Lipidome of mouse KrasG12D; Trp53-null pancreatic cancer cells in RPMI-1640 with lipid-replete serum [1-346 of 692]

Mouse pancreatic ductal adenocarcinoma cells carrying an activated Kras and lacking p53 were grown for 24 hours in the standard medium RPMI-1640 with serum whose lipids had not been removed. Whole-cell lipids were extracted and profiled by reversed-phase LC-MS/MS in positive ion mode. This condition is the nutrient-rich reference against which tumour-like culture conditions are compared.

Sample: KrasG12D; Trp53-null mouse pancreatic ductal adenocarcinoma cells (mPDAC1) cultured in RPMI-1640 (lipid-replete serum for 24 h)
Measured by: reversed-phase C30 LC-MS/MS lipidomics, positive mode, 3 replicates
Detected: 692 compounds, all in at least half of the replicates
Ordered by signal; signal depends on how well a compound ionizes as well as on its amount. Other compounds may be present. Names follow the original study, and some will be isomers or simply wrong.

PC 18:1_16:0
PC 14:0_16:0
PC 32:0
PC 18:1_18:1
PC O-34:1
PC O-16:1/18:0
PC 20:4_18:1
PC 38:5
PC 18:1_18:0
PC 16:0_18:0
PC 16:1_18:1
PC 18:2_16:0
PC O-32:0
PC 22:6_16:0
PC O-40:6
PC O-38:5
PC O-36:4
PC 22:5_18:0
PC 36:4
PC 16:0_22:6
TG 16:0_16:0_18:1
PC 16:0_16:1
TG 16:0_18:1_18:1
CE 18:1
CE 20:4
CE 22:6
PC 18:2_18:1
PC O-36:5
CE 18:2
PC 36:3
PC O-38:6
PC O-32:1
PC O-36:2
Coenzyme Q9
PE 18:0_20:4
PC 40:6
PC 18:1_20:1
Cer 18:1;O2/24:1
PC O-40:7
TG 14:0_16:0_18:1
SM 34:1;O2
PC 33:2
PC O-38:4
PC 33:0
TG 16:0_18:1_20:1
PC 14:0_14:0
PC O-35:1
TG O-18:0_16:1_18:1
PC 40:5
PC 33:1
PC 37:2
PC 30:1
PC O-40:5
PC O-32:2
TG 14:0_16:0_18:0
PC O-34:0
PC O-36:3
TG 19:1_35:4
PC 38:4
TG O-18:0_14:0_22:5
TG 14:1_20:4_22:1
PE 36:1
TG 16:0_16:0_18:0
TG 18:1_18:1_18:1
PC 34:2
PE P-16:0/22:5
Cer 18:1;O2/22:0
Cer 18:2;O2/24:0
SM 42:2;O2
LPC O-16:2
TG 14:0_16:1_18:1
TG O-16:0_18:1_22:4
PC O-34:2
LPC 18:1
PC 36:0
TG 12:1_18:1_22:0
CE 20:3
Cer 18:2;O2/24:1
CE 22:5
TG O-22:1_12:1_16:0
PC 39:5
CE 16:1
LPC 22:6
PC 35:1
HexCer 18:1;O2/16:0
PC O-18:3/18:0
PE-Cer 18:1;O2/19:0
PC 32:2
TG 16:0_18:0_20:1
TG O-32:0_22:6
PE 18:1_20:4
PC 32:1
PE 34:1
PC O-34:4
PE O-38:5
TG O-14:0_18:1_20:0
PE 36:2
CE 16:0
TG O-20:1_16:1_22:5
TG 18:1_18:3_20:1
HexCer 18:1;O2/24:0
PC 16:1_16:1
PC 42:8
PE P-16:0/22:6
TG O-13:0_19:1_22:5
PC 38:1
TG 14:0_16:0_16:0
TG O-43:7_15:0
TG 16:1_16:1_18:1
TG 16:0_16:0_17:1
PC 20:4_18:0
TG O-14:0_18:0_22:4
PC O-36:1
SM 42:3;O2
LPC P-16:1
LPC P-20:5
LPC P-18:2
PC O-20:4/18:0
PC 31:0
PC 20:4_17:0
TG O-16:0_16:0_16:1
TG 18:0_34:1
DG 16:0_18:1
TG 19:0_39:6
TG O-18:1_18:1_22:6
TG 16:0_18:0_18:0
PC 35:2
TG 16:1_18:0_18:3
PC O-40:8
TG 18:0_18:1_18:2
PC 34:4
TG 14:0_18:0_20:3
PE O-40:5
PE 40:7
LPC P-22:6
TG 16:0_17:1_18:1
PC 34:3
PC O-37:4
PC 40:2
TG P-8:0_10:0_20:4
DG O-16:0_22:5
PC O-38:7
Cer 18:1;O2/23:0
PC O-38:1
Cer 18:2;O2/16:0
PC O-18:4/20:3
PE P-16:0/20:4
LPE 22:6
TG 18:0_34:2
LPC P-18:1
CE 20:1
TG 16:0_18:2_20:4
Coenzyme Q10
TG O-32:1_22:6
Cer 16:1;O2/16:0
TG 18:0_18:1_20:1
HexCer 18:1;O2/22:0
PE O-40:6
PC 42:9
TG O-18:0_16:0_22:4
HexCer 18:1;O2/24:1
PC O-39:10
TG 16:0_18:0_20:4
PC 37:4
SM 36:1;O2
TG O-16:0_22:5_22:6
TG O-29:4_7:0_16:1
PE P-18:0_22:6
TG O-16:0_18:1_20:1
TG 14:0_17:1_18:1
CE 18:3
LPE 20:4
CE 22:4
SM 34:2;O2
TG 12:0_18:1_26:4
SM 18:1;O2/24:1
DG O-18:0_22:5
DG O-18:0_22:6
PE 18:1_20:5
TG P-14:2_18:1_22:0
LPE 22:5
LPC 22:4
TG P-6:0_12:0_18:1
PE 20:4_16:0
DG 18:1_18:1
TG O-18:0_18:1_22:4
LPC 28:0
TG 18:0_18:0_20:3
SM 34:0;O2
PC 17:0
TG O-18:0_14:0_16:0
DG 18:0_22:5
TG 7:0_20:3_29:1
TG 14:1_20:0_20:3
PC 42:10
PE 38:3
TG 13:1_18:1_23:2
Cer 18:2;O2/22:0
PC O-31:0
Cer 18:0;O2/16:0
DG O-18:1_22:6
PE P-18:1/18:2
CE 20:2
PC 37:3
TG O-20:1_16:1_18:1
TG 18:0_18:1_18:3
PE O-38:4
PC O-36:0
DG 16:0_22:6
TG 15:0_16:0_16:1
PC O-40:4
PC 44:11
PC 39:3
TG 16:1_17:1_18:1
SM 33:1;O2
TG 18:1_18:2_22:5
PC 41:6
PC O-35:4
PE 40:6
PC 37:5
PC O-33:0
TG O-18:0_14:1_16:1
TG 18:0_36:3
HexCer 36:4;O2
LPC 19:1
TG 16:0_18:0_22:6
TG O-16:0_22:4_22:5
Cer 18:1;O2/18:0
CE 17:1
PC 20:4_19:0
TG 54:1
PC O-14:1/16:0
SM 32:1;O2
SM 18:1;O2/16:0
TG 16:0_34:2
TG 16:3_18:0_20:0
PE 18:0_20:5
TG O-16:0_16:0_20:4
Cer 18:1;O2/23:1
TG 14:0_15:0_18:0
TG O-18:0_18:0_22:5
DG 16:0_20:4
LPC 29:0
SM 18:1;O2/18:3
TG 14:0_18:1_24:3
TG 18:0_18:1_20:4
PC 38:6
DG 18:1_22:6
PC 42:2
PC 39:6
PC 40:3
TG O-9:0_16:0_29:1
TG O-4:0_14:0_20:3
TG 16:0_16:0_17:0
TG 20:4_38:4
TG 17:1_18:1_18:1
PC O-38:3
TG 18:1_20:1_22:5
TG 14:1_20:4_21:1
TG 16:0_16:1_21:0
TG 16:0_17:0_18:1
LPC P-16:2
PC O-37:7
PE P-18:1_22:4
PE P-18:0_22:5
Cer 16:1;O2/24:1
PC 38:3
PE 18:0_20:3
DG 18:0_18:1
PC 19:0_18:1
PE 34:2
PC 30:2
PE P-16:0_22:4
PC 42:1
TG 18:1_18:3_20:4
TG P-6:0_16:3_18:0
PC O-22:6/18:0
PC P-37:9
Cer 18:1;O2/15:0
SM 41:1;O2
TG 18:0_18:2_20:0
TG 20:1_36:2
TG 18:1_18:3_22:5
TG O-16:0_18:1_22:1
LPC 20:3
TG O-16:1_22:3_22:4
TG O-16:0_22:5_22:5
LPC 18:2
TG 12:0_12:0_20:0
CE 22:3
PC O-42:5
PE P-18:0_16:1
PA O-18:2_18:1
PE 21:1_15:1
SM 18:1;O2/18:0
LPE 22:4
PC 40:0
PE-Cer 18:2;O2/19:0
TG 18:0_18:0_22:5
SM 18:1;O2/24:2
TG 14:1_16:0_16:1
TG O-16:0_18:0_20:4
Cholesterol
TG 18:0_30:1
PC 39:4
DG O-17:1_20:1
PE O-18:2_20:2
SM 18:2;O2/24:1
PC 35:4
PC O-34:3
TG O-38:3_16:0
CE 18:0
TG 16:1_20:0_20:0
PC O-38:2
PC 16:3_16:0
PC O-41:11
LPC 17:1
TG O-16:1_14:0_16:0
PC O-31:1
PE 42:8
SM 36:2;O2
LPC O-22:6
PE 32:1
PC 20:4_21:0
SM 41:2;O2
DG O-17:1_22:1
PC 44:10
PC 40:7
TG 12:0_16:0_21:1
PC 38:0
LPC O-18:2
PC 16:0_15:1
PE 35:1
TG 13:1_16:0_24:2
PC 40:4
DG 18:1_18:2
PC 42:7
SM 40:1;O2
TG 12:0_18:0_19:0
TG 15:0_19:1_21:1
PC 41:7
PE P-18:1/18:1
TG O-4:0_16:0_18:4
PC 44:9
PE 38:4
PE P-18:0_23:1

Phosphatidylcholines lead the list, which partly reflects how readily choline lipids ionize in positive mode. Cholesteryl esters and triacylglycerols carrying both saturated and polyunsaturated chains appear among the upper ranks, as expected for cells taking up serum lipoproteins. Coenzyme Q9, the main ubiquinone in rodents, is also prominent.